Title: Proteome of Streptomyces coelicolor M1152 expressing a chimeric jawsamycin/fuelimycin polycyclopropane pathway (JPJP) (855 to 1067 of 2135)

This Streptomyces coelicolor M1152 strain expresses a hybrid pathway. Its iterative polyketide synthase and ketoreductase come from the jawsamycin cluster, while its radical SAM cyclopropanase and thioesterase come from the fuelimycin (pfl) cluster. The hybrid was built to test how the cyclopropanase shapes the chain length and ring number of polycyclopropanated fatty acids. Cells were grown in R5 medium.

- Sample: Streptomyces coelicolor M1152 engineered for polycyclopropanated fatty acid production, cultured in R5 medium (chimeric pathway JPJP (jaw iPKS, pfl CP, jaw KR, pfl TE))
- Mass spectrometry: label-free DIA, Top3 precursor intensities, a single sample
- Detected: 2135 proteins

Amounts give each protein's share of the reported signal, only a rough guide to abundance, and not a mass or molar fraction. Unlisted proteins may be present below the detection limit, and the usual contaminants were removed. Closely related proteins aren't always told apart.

{"gene_name": "SCO5024", "protein": "Putative oxidoreductase", "share (%)": 0.022}
{"gene_name": "SCO6449", "protein": "Putative dehydrogenase", "share (%)": 0.022}
{"gene_name": "SCO2969", "protein": "Cell division ATP-binding protein", "share (%)": 0.022}
{"gene_name": "SCO6445", "protein": "Putative inositol monophosphatase", "share (%)": 0.022}
{"gene_name": "glmS", "protein": "Glutamine--fructose-6-phosphate aminotransferase [isomerizing]", "share (%)": 0.022}
{"gene_name": "SCO7358", "protein": "Uncharacterized protein", "share (%)": 0.022}
{"gene_name": "SCO2011", "protein": "Putative branched chain amino acid transport ATP-binding protein", "share (%)": 0.022}
{"gene_name": "SCO2338", "protein": "Putative O-methyltransferase", "share (%)": 0.022}
{"gene_name": "SCO5166", "protein": "Putative helicase", "share (%)": 0.022}
{"gene_name": "coaD", "protein": "Phosphopantetheine adenylyltransferase", "share (%)": 0.022}
{"gene_name": "SCO2902", "protein": "Non-canonical purine NTP pyrophosphatase", "share (%)": 0.022}
{"gene_name": "SCO6800", "protein": "2-amino-3-ketobutyrate coenzyme A ligase", "share (%)": 0.022}
{"gene_name": "SCO1020", "protein": "Uncharacterized protein", "share (%)": 0.022}
{"gene_name": "SCO3545", "protein": "Putative transferase", "share (%)": 0.022}
{"gene_name": "SCO2666", "protein": "Putative serine/threonine protein kinase", "share (%)": 0.022}
{"gene_name": "SCO4775", "protein": "Serine/threonine protein kinase", "share (%)": 0.022}
{"gene_name": "SCO6162", "protein": "Putative two-component system response regulator", "share (%)": 0.022}
{"gene_name": "galK", "protein": "Galactokinase", "share (%)": 0.022}
{"gene_name": "glnE", "protein": "Glutamate-ammonia-ligase adenylyltransferase", "share (%)": 0.022}
{"gene_name": "SCO5143", "protein": "DNA-3-methyladenine glycosylase I", "share (%)": 0.022}
{"gene_name": "SCO2103", "protein": "Methylenetetrahydrofolate reductase", "share (%)": 0.022}
{"gene_name": "SCO4539", "protein": "Uncharacterized protein", "share (%)": 0.022}
{"gene_name": "SCO3577", "protein": "Putative ion-transporting ATPase", "share (%)": 0.022}
{"gene_name": "SCO1553", "protein": "Putative uroporphyrin-III methyltransferase", "share (%)": 0.022}
{"gene_name": "SCO3956", "protein": "Putative ABC transporter ATP-binding protein", "share (%)": 0.021}
{"gene_name": "pyrE", "protein": "Orotate phosphoribosyltransferase", "share (%)": 0.021}
{"gene_name": "SCO3091", "protein": "Cyclopropane-fatty-acyl-phospholipid synthase", "share (%)": 0.021}
{"gene_name": "SCO5973", "protein": "Putative phosphatase", "share (%)": 0.021}
{"gene_name": "SCO3307", "protein": "Uncharacterized protein", "share (%)": 0.021}
{"gene_name": "SCO2367", "protein": "Uncharacterized protein", "share (%)": 0.021}
{"gene_name": "SCO4858", "protein": "Putative succinate dehydrogenase membrane subunit", "share (%)": 0.021}
{"gene_name": "SCO7072", "protein": "Uncharacterized protein", "share (%)": 0.021}
{"gene_name": "SCO3051", "protein": "Acyl-CoA dehydrogenase", "share (%)": 0.021}
{"gene_name": "SCO1197", "protein": "Putative acyl-CoA dehydrogenase", "share (%)": 0.021}
{"gene_name": "SCO4165", "protein": "Uncharacterized protein", "share (%)": 0.021}
{"gene_name": "SCO4577", "protein": "Putative helicase", "share (%)": 0.021}
{"gene_name": "SCO1054", "protein": "Putative aminotransferase", "share (%)": 0.021}
{"gene_name": "SCO5397", "protein": "Large Ala/Glu-rich protein", "share (%)": 0.021}
{"gene_name": "SCO2879", "protein": "Putative membrane protein", "share (%)": 0.021}
{"gene_name": "SCO4776", "protein": "Putative serine/threonine protein kinase", "share (%)": 0.021}
{"gene_name": "SCO6164", "protein": "Uncharacterized protein", "share (%)": 0.021}
{"gene_name": "hutU", "protein": "Urocanate hydratase", "share (%)": 0.021}
{"gene_name": "SCO3851", "protein": "Putative glutamine amidotransferase", "share (%)": 0.021}
{"gene_name": "SCO2447", "protein": "Uncharacterized protein", "share (%)": 0.021}
{"gene_name": "SCO4981", "protein": "Putative bifunctional protein", "share (%)": 0.021}
{"gene_name": "hup2", "protein": "DNA-binding protein HU 2", "share (%)": 0.021}
{"gene_name": "SCO3951", "protein": "Uncharacterized protein", "share (%)": 0.021}
{"gene_name": "SCO6059", "protein": "Uncharacterized protein", "share (%)": 0.021}
{"gene_name": "nadA", "protein": "Quinolinate synthase A", "share (%)": 0.021}
{"gene_name": "SCO5592", "protein": "UPF0109 protein SCO5592", "share (%)": 0.021}
{"gene_name": "SCO3823", "protein": "Putative quinone oxidoreductase", "share (%)": 0.021}
{"gene_name": "SCO1785", "protein": "Putative iron-siderophore uptake system ATP-binding component", "share (%)": 0.02}
{"gene_name": "SCO3261", "protein": "Putative ATP-binding protein", "share (%)": 0.02}
{"gene_name": "SCO1919", "protein": "Uncharacterized protein", "share (%)": 0.02}
{"gene_name": "SCO1461", "protein": "Putative inosine monophosphate dehydrogenase", "share (%)": 0.02}
{"gene_name": "SCO6027", "protein": "Acetyl-coa acetyltransferase (Thiolase)", "share (%)": 0.02}
{"gene_name": "SCO2538", "protein": "Uncharacterized protein", "share (%)": 0.02}
{"gene_name": "SCO3652", "protein": "Putative membrane protein", "share (%)": 0.02}
{"gene_name": "SCO1152", "protein": "Putative helicase", "share (%)": 0.02}
{"gene_name": "SCO5566", "protein": "Putative ATP-dependent DNA helicase", "share (%)": 0.02}
{"gene_name": "SCO5798", "protein": "Putative secreted protein", "share (%)": 0.02}
{"gene_name": "SCO5439", "protein": "DNA helicase", "share (%)": 0.02}
{"gene_name": "SCO6011", "protein": "Probable ABC-type transmembrane transport protein", "share (%)": 0.02}
{"gene_name": "SCO7319", "protein": "Putative oxidoreductase", "share (%)": 0.02}
{"gene_name": "SCO5283", "protein": "Putative two-component system response regulator", "share (%)": 0.02}
{"gene_name": "SCO2901", "protein": "Uncharacterized protein", "share (%)": 0.02}
{"gene_name": "ruvB", "protein": "Holliday junction ATP-dependent DNA helicase RuvB", "share (%)": 0.02}
{"gene_name": "SCO4311", "protein": "Uncharacterized protein", "share (%)": 0.02}
{"gene_name": "SCO1809", "protein": "Uncharacterized protein", "share (%)": 0.02}
{"gene_name": "grpE", "protein": "Protein GrpE", "share (%)": 0.02}
{"gene_name": "SCO5140", "protein": "Uncharacterized protein", "share (%)": 0.02}
{"gene_name": "SCO1731", "protein": "Uncharacterized protein", "share (%)": 0.02}
{"gene_name": "argD", "protein": "Acetylornithine aminotransferase", "share (%)": 0.02}
{"gene_name": "SCO1794", "protein": "UPF0098 protein SCO1794", "share (%)": 0.02}
{"gene_name": "acpS", "protein": "Holo-[acyl-carrier-protein] synthase", "share (%)": 0.02}
{"gene_name": "SCO2386", "protein": "Uncharacterized protein", "share (%)": 0.02}
{"gene_name": "SCO0315", "protein": "Putative decarboxylase", "share (%)": 0.02}
{"gene_name": "SCO6753", "protein": "Putative nucleotide sugar-1-phosphate transferase", "share (%)": 0.02}
{"gene_name": "SCO4800", "protein": "Isobutiryl CoA mutase, small subunit", "share (%)": 0.02}
{"gene_name": "SCO2380", "protein": "Uncharacterized protein", "share (%)": 0.02}
{"gene_name": "SCO1938", "protein": "Uncharacterized protein", "share (%)": 0.019}
{"gene_name": "SCO4472", "protein": "Putative secreted protein", "share (%)": 0.019}
{"gene_name": "SCO4779", "protein": "Serine/threonine protein kinase", "share (%)": 0.019}
{"gene_name": "SCO3619", "protein": "Nucleoid-associated protein SCO3619", "share (%)": 0.019}
{"gene_name": "hemA", "protein": "Glutamyl-tRNA reductase", "share (%)": 0.019}
{"gene_name": "SCO1366", "protein": "Uncharacterized protein", "share (%)": 0.019}
{"gene_name": "efp", "protein": "Elongation factor P", "share (%)": 0.019}
{"gene_name": "SCO4631", "protein": "Uncharacterized protein", "share (%)": 0.019}
{"gene_name": "trpB", "protein": "Tryptophan synthase beta chain", "share (%)": 0.019}
{"gene_name": "SCO4009", "protein": "Putative bifunctional protein (Histidine kinase and regulator)", "share (%)": 0.019}
{"gene_name": "SCO0277", "protein": "Uncharacterized protein", "share (%)": 0.019}
{"gene_name": "SCO6906", "protein": "Uncharacterized protein", "share (%)": 0.019}
{"gene_name": "SCO6488", "protein": "Putative acyl-peptide hydrolase", "share (%)": 0.019}
{"gene_name": "pgl", "protein": "6-phosphogluconolactonase", "share (%)": 0.019}
{"gene_name": "SCO5655", "protein": "Putative aminotransferase", "share (%)": 0.019}
{"gene_name": "rbfA", "protein": "Ribosome-binding factor A", "share (%)": 0.019}
{"gene_name": "SCO6487", "protein": "Putative aminoacylase", "share (%)": 0.019}
{"gene_name": "SCO2795", "protein": "Putative sugar binding secreted protein", "share (%)": 0.019}
{"gene_name": "SCO2913", "protein": "Uncharacterized protein", "share (%)": 0.019}
{"gene_name": "SCO5783", "protein": "Uncharacterized protein", "share (%)": 0.019}
{"gene_name": "fbiB", "protein": "Coenzyme F420:L-glutamate ligase", "share (%)": 0.019}
{"gene_name": "SCO5136", "protein": "Putative aminotransferase", "share (%)": 0.019}
{"gene_name": "hisS", "protein": "Histidine--tRNA ligase", "share (%)": 0.019}
{"gene_name": "whiA", "protein": "Sporulation transcription regulator WhiA", "share (%)": 0.019}
{"gene_name": "SCO2949", "protein": "UDP-N-acetylglucosamine 1-carboxyvinyltransferase", "share (%)": 0.019}
{"gene_name": "SCO3337", "protein": "Pyrroline-5-carboxylate reductase", "share (%)": 0.019}
{"gene_name": "SCO4113", "protein": "Uncharacterized protein", "share (%)": 0.019}
{"gene_name": "mutM", "protein": "Formamidopyrimidine-DNA glycosylase", "share (%)": 0.019}
{"gene_name": "rpsK", "protein": "30S ribosomal protein S11", "share (%)": 0.019}
{"gene_name": "mqnA", "protein": "Chorismate dehydratase", "share (%)": 0.019}
{"gene_name": "SCO2593", "protein": "Uncharacterized protein", "share (%)": 0.019}
{"gene_name": "orn", "protein": "Oligoribonuclease", "share (%)": 0.019}
{"gene_name": "SCO3146", "protein": "Putative secreted protein", "share (%)": 0.019}
{"gene_name": "thyX", "protein": "Thymidylate synthase ThyX", "share (%)": 0.019}
{"gene_name": "SCO1989", "protein": "Probable proline iminopeptidase", "share (%)": 0.018}
{"gene_name": "SCO5854", "protein": "Sulfurtransferase", "share (%)": 0.018}
{"gene_name": "SCO4675", "protein": "Uncharacterized protein", "share (%)": 0.018}
{"gene_name": "SCO0388", "protein": "Uncharacterized protein", "share (%)": 0.018}
{"gene_name": "obg", "protein": "", "share (%)": 0.018}
{"gene_name": "SCO6455", "protein": "Putative ABC transporter ATP-binding protein", "share (%)": 0.018}
{"gene_name": "dnaJ1", "protein": "Chaperone protein DnaJ 1", "share (%)": 0.018}
{"gene_name": "SCO4861", "protein": "Uncharacterized protein", "share (%)": 0.018}
{"gene_name": "SCO1666", "protein": "Putative phosphatase", "share (%)": 0.018}
{"gene_name": "SCO6593", "protein": "Uncharacterized protein", "share (%)": 0.018}
{"gene_name": "SCO4475", "protein": "Putative cytochrome biogenesis related protein", "share (%)": 0.018}
{"gene_name": "gatC", "protein": "Glutamyl-tRNA(Gln) amidotransferase subunit C", "share (%)": 0.018}
{"gene_name": "SCO1563", "protein": "Putative acetyltransferase", "share (%)": 0.018}
{"gene_name": "SCO5815", "protein": "Putative ATP-dependent DNA helicase", "share (%)": 0.018}
{"gene_name": "cya", "protein": "Adenylate cyclase", "share (%)": 0.018}
{"gene_name": "pfkA3", "protein": "ATP-dependent 6-phosphofructokinase 3", "share (%)": 0.018}
{"gene_name": "SCO3673", "protein": "Putative iron-sulphur-binding reductase", "share (%)": 0.018}
{"gene_name": "sti1", "protein": "Subtilase-type protease inhibitor", "share (%)": 0.018}
{"gene_name": "SCO5478", "protein": "Oligopeptide transport system integral membrane protein", "share (%)": 0.018}
{"gene_name": "lipB", "protein": "Octanoyltransferase", "share (%)": 0.018}
{"gene_name": "SCO6439", "protein": "Putative DNA-binding protein", "share (%)": 0.018}
{"gene_name": "SCO6828", "protein": "Putative secreted protein", "share (%)": 0.018}
{"gene_name": "SCO0767", "protein": "Uncharacterized protein", "share (%)": 0.018}
{"gene_name": "proB", "protein": "Glutamate 5-kinase", "share (%)": 0.018}
{"gene_name": "hpd", "protein": "4-hydroxyphenylpyruvate dioxygenase", "share (%)": 0.018}
{"gene_name": "SCO2779", "protein": "Acyl-CoA dehydrogenase", "share (%)": 0.018}
{"gene_name": "SCO6454", "protein": "Putative ABC transporter ATP-binding protein", "share (%)": 0.018}
{"gene_name": "SCO3843", "protein": "Uncharacterized protein", "share (%)": 0.017}
{"gene_name": "SCO3024", "protein": "Putative transport protein", "share (%)": 0.017}
{"gene_name": "SCO0204", "protein": "Putative luxR family two-component response regulator", "share (%)": 0.017}
{"gene_name": "SCO5337", "protein": "Uncharacterized protein", "share (%)": 0.017}
{"gene_name": "SCO6169", "protein": "Putative regulatory protein", "share (%)": 0.017}
{"gene_name": "pyrF", "protein": "Orotidine 5'-phosphate decarboxylase", "share (%)": 0.017}
{"gene_name": "SCO0260", "protein": "Uncharacterized protein", "share (%)": 0.017}
{"gene_name": "SCO4036", "protein": "Uncharacterized protein SCO4036", "share (%)": 0.017}
{"gene_name": "SCO6134", "protein": "Putative regulatory protein", "share (%)": 0.017}
{"gene_name": "SCO2021", "protein": "Uncharacterized protein", "share (%)": 0.017}
{"gene_name": "SCO0400", "protein": "Putative epimerase", "share (%)": 0.017}
{"gene_name": "SCO5552", "protein": "Putative regulator", "share (%)": 0.017}
{"gene_name": "SCO3322", "protein": "Putative membrane protein", "share (%)": 0.017}
{"gene_name": "SCO5570", "protein": "Uncharacterized protein", "share (%)": 0.017}
{"gene_name": "afsR", "protein": "Regulatory protein AfsR", "share (%)": 0.017}
{"gene_name": "SCO3060", "protein": "N5-carboxyaminoimidazole ribonucleotide synthase", "share (%)": 0.017}
{"gene_name": "SCO2080", "protein": "Uncharacterized protein", "share (%)": 0.017}
{"gene_name": "SCO1423", "protein": "Putative glycosyl transferase", "share (%)": 0.017}
{"gene_name": "SCO2216", "protein": "Putative two-component system response regulator", "share (%)": 0.017}
{"gene_name": "SCO2012", "protein": "Putative branched chain amino acid transport ATP-binding protein", "share (%)": 0.017}
{"gene_name": "SCO2880", "protein": "Uncharacterized protein", "share (%)": 0.017}
{"gene_name": "SCO4504", "protein": "Putative methyltransferase", "share (%)": 0.017}
{"gene_name": "SCO1857", "protein": "Putative bifunctional protein (CbiGH)", "share (%)": 0.017}
{"gene_name": "SCO6085", "protein": "Uncharacterized protein", "share (%)": 0.017}
{"gene_name": "SCO6797", "protein": "Putative ATP/GTP binding protein", "share (%)": 0.017}
{"gene_name": "SCO6731", "protein": "Putative thiolase", "share (%)": 0.017}
{"gene_name": "SCO3188", "protein": "Purine nucleoside phosphorylase", "share (%)": 0.017}
{"gene_name": "SCO3929", "protein": "Uncharacterized protein", "share (%)": 0.017}
{"gene_name": "SCO5747", "protein": "Putative regulatory protein", "share (%)": 0.017}
{"gene_name": "SCO2771", "protein": "Uncharacterized phosphatase SCO2771", "share (%)": 0.017}
{"gene_name": "SCO1841", "protein": "Uncharacterized protein", "share (%)": 0.017}
{"gene_name": "SCO3565", "protein": "Putative integral membrane transport protein", "share (%)": 0.017}
{"gene_name": "SCO4388", "protein": "Putative citrate synthase", "share (%)": 0.017}
{"gene_name": "SCO2204", "protein": "Uncharacterized protein", "share (%)": 0.017}
{"gene_name": "SCO1222", "protein": "Uncharacterized protein", "share (%)": 0.017}
{"gene_name": "SCO1544", "protein": "Uncharacterized protein", "share (%)": 0.017}
{"gene_name": "SCO6763", "protein": "Putative polyprenyl synthatase", "share (%)": 0.017}
{"gene_name": "thiL", "protein": "Thiamine-monophosphate kinase", "share (%)": 0.017}
{"gene_name": "SCO4975", "protein": "Uncharacterized protein", "share (%)": 0.017}
{"gene_name": "fmt", "protein": "Methionyl-tRNA formyltransferase", "share (%)": 0.016}
{"gene_name": "SCO1870", "protein": "Uncharacterized protein", "share (%)": 0.016}
{"gene_name": "SCO4076", "protein": "Putative LSR2-like protein", "share (%)": 0.016}
{"gene_name": "SCO2529", "protein": "Putative metalloprotease", "share (%)": 0.016}
{"gene_name": "SCO1920", "protein": "Uncharacterized protein", "share (%)": 0.016}
{"gene_name": "SCO1629", "protein": "Uncharacterized protein", "share (%)": 0.016}
{"gene_name": "SCO3824", "protein": "Putative ABC-transporter ATP-binding component", "share (%)": 0.016}
{"gene_name": "SCO0592", "protein": "Uncharacterized protein", "share (%)": 0.016}
{"gene_name": "SCO5843", "protein": "Uncharacterized protein", "share (%)": 0.016}
{"gene_name": "SCO2778", "protein": "Hydroxymethylglutaryl-CoA lyase", "share (%)": 0.016}
{"gene_name": "SCO4774", "protein": "Putative glycerol phosphate dehydrogenase", "share (%)": 0.016}
{"gene_name": "SCO4514", "protein": "Putative integral membrane protein", "share (%)": 0.016}
{"gene_name": "SCO2917", "protein": "Nicotinate phosphoribosyltransferase", "share (%)": 0.016}
{"gene_name": "SCO5543", "protein": "Uncharacterized protein", "share (%)": 0.016}
{"gene_name": "rpmI", "protein": "50S ribosomal protein L35", "share (%)": 0.016}
{"gene_name": "SCO4316", "protein": "DNA helicase", "share (%)": 0.016}
{"gene_name": "apt", "protein": "Adenine phosphoribosyltransferase", "share (%)": 0.016}
{"gene_name": "SCO1627", "protein": "Putative ATP-GTP binding protein", "share (%)": 0.016}
{"gene_name": "SCO7359", "protein": "Putative hydrolase", "share (%)": 0.016}
{"gene_name": "SCO7654", "protein": "Putative oxidoreductase", "share (%)": 0.016}
{"gene_name": "SCO3941", "protein": "Putative serine/threonineprotein kinase", "share (%)": 0.016}
{"gene_name": "SCO4633", "protein": "Uncharacterized protein", "share (%)": 0.016}
{"gene_name": "SCO0361", "protein": "Uncharacterized protein", "share (%)": 0.016}
{"gene_name": "aroK", "protein": "Shikimate kinase", "share (%)": 0.016}
{"gene_name": "SCO6658", "protein": "6-phosphogluconate dehydrogenase", "share (%)": 0.016}
{"gene_name": "SCO4238", "protein": "Putative guanyltransferase", "share (%)": 0.016}
{"gene_name": "SCO0806", "protein": "Putative LacI-family transcriptional regulatory protein", "share (%)": 0.016}
{"gene_name": "SCO4488", "protein": "Putative serine/threonine protein kinase", "share (%)": 0.016}
{"gene_name": "glkA", "protein": "Glucokinase", "share (%)": 0.016}
{"gene_name": "SCO4610", "protein": "Putative integral membrane protein", "share (%)": 0.016}
{"gene_name": "SCO5009", "protein": "Putative secretory protein", "share (%)": 0.016}
{"gene_name": "apeB", "protein": "Probable M18 family aminopeptidase 2", "share (%)": 0.016}
{"gene_name": "SCO1705", "protein": "Putative alcohol dehydrogenase (Zinc-binding)", "share (%)": 0.016}